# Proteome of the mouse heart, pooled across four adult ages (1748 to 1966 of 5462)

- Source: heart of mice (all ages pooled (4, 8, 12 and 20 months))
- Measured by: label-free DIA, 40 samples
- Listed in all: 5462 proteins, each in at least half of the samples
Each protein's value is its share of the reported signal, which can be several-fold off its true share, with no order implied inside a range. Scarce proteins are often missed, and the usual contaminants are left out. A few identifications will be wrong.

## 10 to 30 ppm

| Gene | Protein name |
| --- | --- |
| 2310061I04Rik | RIKEN cDNA 2310061I04 gene |
| Aars1 | Alanine--tRNA ligase, cytoplasmic |
| Abcb10 | ATP-binding cassette sub-family B member 10, mitochondrial |
| Abcd3 | ATP-binding cassette sub-family D member 3 |
| Abcg1 | ATP-binding cassette sub-family G member 1 |
| Acaa1b | 3-ketoacyl-CoA thiolase B, peroxisomal |
| Actl6a | Actin-like protein 6A |
| Adck1 | AarF domain-containing protein kinase 1 |
| Ago2 | Protein argonaute-2 |
| Akap1 | A-kinase anchor protein 1, mitochondrial |
| Alyref | THO complex subunit 4 |
| Ampd3 | AMP deaminase 3 |
| Anp32e | Acidic leucine-rich nuclear phosphoprotein 32 family member E |
| Ap3b1 | AP-3 complex subunit beta-1 |
| Arf6 | ADP-ribosylation factor 6 |
| Arhgdib | Rho GDP-dissociation inhibitor 2 |
| Arl11 | ADP-ribosylation factor-like protein 11 |
| Atp6v0a1 | V-type proton ATPase 116 kDa subunit a 1 |
| Atp6v0d1 | V-type proton ATPase subunit d 1 |
| Bag6 | Large proline-rich protein BAG6 |
| Bax | Apoptosis regulator BAX |
| Bcap31 | B-cell receptor-associated protein 31 |
| Blvra | Biliverdin reductase A |
| Btf3 | Transcription factor BTF3 |
| Capza1 | F-actin-capping protein subunit alpha-1 |
| Ccdc127 | Coiled-coil domain-containing protein 127 |
| Cd34 | Hematopoietic progenitor cell antigen CD34 |
| Cdnf | Cerebral dopamine neurotrophic factor |
| Celf2 | CUGBP Elav-like family member 2 |
| Cfb | Complement factor B |
| Chmp2a | Charged multivesicular body protein 2a |
| Cmpk2 | UMP-CMP kinase 2, mitochondrial |
| Col18a1 | Collagen alpha-1(XVIII) chain |
| Comtd1 | Catechol O-methyltransferase domain-containing protein 1 |
| Cops3 | COP9 signalosome complex subunit 3 |
| Cops7a | COP9 signalosome complex subunit 7a |
| Cpt1a | Carnitine O-palmitoyltransferase 1, liver isoform |
| Ctnnd1 | Catenin delta-1 |
| Ctsc | Dipeptidyl peptidase 1 |
| Cyrib | CYFIP-related Rac1 interactor B |
| Czib | CXXC motif containing zinc binding protein |
| Dcps | m7GpppX diphosphatase |
| Dctn4 | Dynactin subunit 4 |
| Dcun1d2 | DCN1-like protein 2 |
| Dgat1 | Diacylglycerol O-acyltransferase 1 |
| Dnajb4 | DnaJ homolog subfamily B member 4 |
| Dnajb6 | DnaJ homolog subfamily B member 6 |
| Dnm2 | Dynamin-2 |
| Dsc2 | Desmocollin-2 |
| Eif3d | Eukaryotic translation initiation factor 3 subunit D |
| Eif3e | Eukaryotic translation initiation factor 3 subunit E |
| Eif3h | Eukaryotic translation initiation factor 3 subunit H |
| Eif3k | Eukaryotic translation initiation factor 3 subunit K |
| Eif4a3 | Eukaryotic initiation factor 4A-III |
| Emilin1 | EMILIN-1 |
| Eri3 | ERI1 exoribonuclease 3 |
| Esam | Endothelial cell-selective adhesion molecule |
| Esyt1 | Extended synaptotagmin-1 |
| Fitm1 | Fat storage-inducing transmembrane protein 1 |
| Gaa | Lysosomal alpha-glucosidase |
| Gfm2 | Ribosome-releasing factor 2, mitochondrial |
| Glg1 | Golgi apparatus protein 1 |
| Gna11 | Guanine nucleotide-binding protein subunit alpha-11 |
| Gpcpd1 | Glycerophosphocholine phosphodiesterase GPCPD1 |
| Guk1 | Guanylate kinase |
| H1-1 | Histone H1.1 |
| Hars1 | Histidine--tRNA ligase, cytoplasmic |
| Hmga1 | High mobility group protein HMG-I/HMG-Y |
| Hmgb2 | High mobility group protein B2 |
| Hnrnpul2 | Heterogeneous nuclear ribonucleoprotein U-like protein 2 |
| Hp | Haptoglobin |
| Hspb3 | Heat shock protein beta-3 |
| Hyou1 | Hypoxia up-regulated protein 1 |
| Igbp1 | Immunoglobulin-binding protein 1 |
| Igf2r | Cation-independent mannose-6-phosphate receptor |
| Igha | Immunoglobulin heavy constant alpha |
| Ighv10-1 | Immunoglobulin heavy variable 10-1 |
| Igkv10-95 | Immunoglobulin kappa variable 10-95 |
| Igkv3-2 | Immunoglobulin kappa variable 3-2 |
| Inmt | Indolethylamine N-methyltransferase |
| Inpp5a | Inositol polyphosphate-5-phosphatase A |
| Ipo7 | Importin-7 |
| Ivns1abp | Influenza virus NS1A-binding protein homolog |
| Kpna3 | Importin subunit alpha-4 |
| Lactb | Serine beta-lactamase-like protein LACTB, mitochondrial |
| Lamtor3 | Ragulator complex protein LAMTOR3 |
| Lars1 | Leucine--tRNA ligase, cytoplasmic |
| Lars2 | Probable leucine--tRNA ligase, mitochondrial |
| Lbh | Protein LBH |
| Lbr | Delta(14)-sterol reductase LBR |
| Lims2 | LIM and senescent cell antigen-like-containing domain protein 2 |
| Lrpap1 | Alpha-2-macroglobulin receptor-associated protein |
| Lsm7 | U6 snRNA-associated Sm-like protein LSm7 |
| Manf | Mesencephalic astrocyte-derived neurotrophic factor |
| Mapk3 | Mitogen-activated protein kinase 3 |
| Mapk9 | Mitogen-activated protein kinase 9 |
| Mapre2 | Microtubule-associated protein RP/EB family member 2 |
| Mapre3 | Microtubule-associated protein RP/EB family member 3 |
| Marchf5 | E3 ubiquitin-protein ligase MARCHF5 |
| Mbnl1 | Muscleblind-like protein 1 |
| Mcur1 | Mitochondrial calcium uniporter regulator 1 |
| Mfap2 | Microfibrillar-associated protein 2 |
| Mff | Mitochondrial fission factor |
| Mpst | 3-mercaptopyruvate sulfurtransferase |
| Mrpl1 | Large ribosomal subunit protein uL1m |
| Mrpl19 | Large ribosomal subunit protein bL19m |
| Mrpl21 | Large ribosomal subunit protein bL21m |
| Mrpl27 | Large ribosomal subunit protein bL27m |
| Mrpl38 | Large ribosomal subunit protein mL38 |
| Mrpl4 | Large ribosomal subunit protein uL4m |
| Mrpl43 | Large ribosomal subunit protein mL43 |
| Mrpl44 | Large ribosomal subunit protein mL44 |
| Mrpl50 | Large ribosomal subunit protein mL50 |
| Mrpl9 | Large ribosomal subunit protein bL9m |
| Mrps16 | Small ribosomal subunit protein bS16m |
| Mrps18b | Small ribosomal subunit protein mS40 |
| Mrps28 | Small ribosomal subunit protein bS1m |
| Mrps7 | Small ribosomal subunit protein uS7m |
| Mybphl | Myosin-binding protein H-like |
| Myh14 | Myosin-14 |
| Mypn | Myopalladin |
| Nadk2 | NAD kinase 2, mitochondrial |
| Nae1 | NEDD8-activating enzyme E1 regulatory subunit |
| Naga | Alpha-N-acetylgalactosaminidase |
| Nans | N-acetylneuraminate-9-phosphate synthase |
| Nap1l1 | Nucleosome assembly protein 1-like 1 |
| Nedd4 | E3 ubiquitin-protein ligase NEDD4 |
| Nhlrc2 | NHL repeat-containing protein 2 |
| Nmt1 | Glycylpeptide N-tetradecanoyltransferase 1 |
| Nomo1 | BOS complex subunit NOMO1 |
| Nucb1 | Nucleobindin-1 |
| Nudt13 | NAD(P)H pyrophosphatase NUDT13, mitochondrial |
| Nudt21 | Cleavage and polyadenylation specificity factor subunit 5 |
| Orm1 | Alpha-1-acid glycoprotein 1 |
| Palm | Paralemmin-1 |
| Parpbp | PCNA-interacting partner |
| Parvb | Beta-parvin |
| Pdcd10 | Programmed cell death protein 10 |
| Pecr | Peroxisomal trans-2-enoyl-CoA reductase |
| Pepd | Xaa-Pro dipeptidase |
| Pfdn5 | Prefoldin subunit 5 |
| Pgrmc1 | Membrane-associated progesterone receptor component 1 |
| Pin1 | Peptidyl-prolyl cis-trans isomerase NIMA-interacting 1 |
| Plcg1 | 1-phosphatidylinositol 4,5-bisphosphate phosphodiesterase gamma-1 |
| Pnpla2 | Patatin-like phospholipase domain-containing protein 2 |
| Podxl | Podocalyxin |
| Poldip2 | Polymerase delta-interacting protein 2 |
| Ppp1r12a | Protein phosphatase 1 regulatory subunit 12A |
| Ppp5c | Serine/threonine-protein phosphatase 5 |
| Prkcsh | Glucosidase 2 subunit beta |
| Prmt1 | Protein arginine N-methyltransferase 1 |
| Prps1 | Ribose-phosphate pyrophosphokinase 1 |
| Prpsap1 | Phosphoribosyl pyrophosphate synthase-associated protein 1 |
| Ptgis | Prostacyclin synthase |
| Ptma | Prothymosin alpha |
| Ptpn11 | Tyrosine-protein phosphatase non-receptor type 11 |
| Pxmp2 | Peroxisomal membrane protein 2 |
| Pyurf | Protein preY, mitochondrial |
| Q9CRC3 | UPF0235 protein C15orf40 homolog |
| Qars1 | Glutamine--tRNA ligase |
| Qrsl1 | Glutamyl-tRNA(Gln) amidotransferase subunit A, mitochondrial |
| Rab33b | Ras-related protein Rab-33B |
| Rab3a | Ras-related protein Rab-3A |
| Rbm24 | RNA-binding protein 24 |
| Rbm39 | RNA-binding protein 39 |
| Rbp1 | Retinol-binding protein 1 |
| Rexo2 | Oligoribonuclease, mitochondrial |
| Rhob | Rho-related GTP-binding protein RhoB |
| Rhoc | Rho-related GTP-binding protein RhoC |
| Rpl37a | Large ribosomal subunit protein eL43 |
| Rpn2 | Dolichyl-diphosphooligosaccharide--protein glycosyltransferase subunit 2 |
| Rrad | GTP-binding protein RAD |
| Rrbp1 | Ribosome-binding protein 1 |
| Sar1a | Small COPII coat GTPase SAR1A |
| Scrn2 | Secernin-2 |
| Scrn3 | Secernin-3 |
| Sec13 | Protein SEC13 homolog |
| Sec31a | Protein transport protein Sec31A |
| Sf1 | Splicing factor 1 |
| Sf3b3 | Splicing factor 3B subunit 3 |
| Sh3glb1 | Endophilin-B1 |
| Slain2 | SLAIN motif-containing protein 2 |
| Slc27a1 | Long-chain fatty acid transport protein 1 |
| Smim12 | Small integral membrane protein 12 |
| Snap23 | Synaptosomal-associated protein 23 |
| Spag9 | C-Jun-amino-terminal kinase-interacting protein 4 |
| Srsf10 | Serine/arginine-rich splicing factor 10 |
| Ssb | Lupus La protein homolog |
| Surf1 | Surfeit locus protein 1 |
| Tbc1d8b | TBC1 domain family member 8B |
| Tbrg4 | FAST kinase domain-containing protein 4 |
| Tgfbi | Transforming growth factor-beta-induced protein ig-h3 |
| Thop1 | Thimet oligopeptidase |
| Thy1 | Thy-1 membrane glycoprotein |
| Tmem38a | Trimeric intracellular cation channel type A |
| Tmem70 | Transmembrane protein 70, mitochondrial |
| Tmlhe | Trimethyllysine dioxygenase, mitochondrial |
| Tmx2 | Thioredoxin-related transmembrane protein 2 |
| Tns2 | Tensin-2 |
| Tor1aip1 | Torsin-1A-interacting protein 1 |
| Tppp3 | Tubulin polymerization-promoting protein family member 3 |
| Trip10 | Cdc42-interacting protein 4 |
| Tspan9 | Tetraspanin-9 |
| Tstd3 | Thiosulfate sulfurtransferase/rhodanese-like domain-containing protein 3 |
| Ttc19 | Tetratricopeptide repeat protein 19, mitochondrial |
| Uba7 | Ubiquitin-like modifier-activating enzyme 7 |
| Ube2i | SUMO-conjugating enzyme UBC9 |
| Ubqln4 | Ubiquilin-4 |
| Ubxn1 | UBX domain-containing protein 1 |
| Ucp3 | Putative mitochondrial transporter UCP3 |
| Usp9x | Ubiquitin carboxyl-terminal hydrolase 9X |
| Vps13c | Intermembrane lipid transfer protein VPS13C |
| Vps25 | Vacuolar protein-sorting-associated protein 25 |
| Vps4a | Vacuolar protein sorting-associated protein 4A |
| Xirp1 | Xin actin-binding repeat-containing protein 1 |
| Yars1 | Tyrosine--tRNA ligase, cytoplasmic |
| Ypel5 | Protein yippee-like 5 |
| Zkscan2 | Zinc finger with KRAB and SCAN domains 2 |
| Znf706 | Zinc finger protein 706 |